**Arginyl-tRNA--protein transferase 1 (ATE1) in Bos taurus [A0AAA9SIF0]**

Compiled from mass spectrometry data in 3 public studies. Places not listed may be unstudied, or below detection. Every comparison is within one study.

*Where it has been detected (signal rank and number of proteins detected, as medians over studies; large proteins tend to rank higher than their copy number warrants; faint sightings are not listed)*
* arcuate nucleus: rank 2100 of 4300 (1 study)
* kidney: rank 2800 of 5200 (1 study)
* testis: rank 3000 of 4400 (1 study)